## GUCA1A (Guanylyl cyclase-activating protein 1) in Homo sapiens [P43080]

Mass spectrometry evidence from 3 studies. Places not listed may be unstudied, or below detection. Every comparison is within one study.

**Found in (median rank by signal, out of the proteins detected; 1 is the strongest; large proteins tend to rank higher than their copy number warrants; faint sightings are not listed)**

- neural retina [#440 of 810 (1 study)]
- saliva [#680 of 1000 (1 study)]

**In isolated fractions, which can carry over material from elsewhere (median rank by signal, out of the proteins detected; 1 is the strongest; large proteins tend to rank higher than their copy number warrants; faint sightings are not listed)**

- hippocampus, lysis buffer extract [#1200 of 4300 (1 study)]